LOC100805631 UBC core domain-containing protein, Glycine max [C6SZW2]

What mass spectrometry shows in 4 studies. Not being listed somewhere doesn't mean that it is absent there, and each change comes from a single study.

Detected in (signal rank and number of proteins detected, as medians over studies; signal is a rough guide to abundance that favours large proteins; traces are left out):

- root; no. 690 of 5500 (1 study)
- radicle; no. 700 of 3100 (1 study)
- alternative protein food; no. 990 of 4300 (1 study)
- leaf; no. 720 of 1900 (1 study)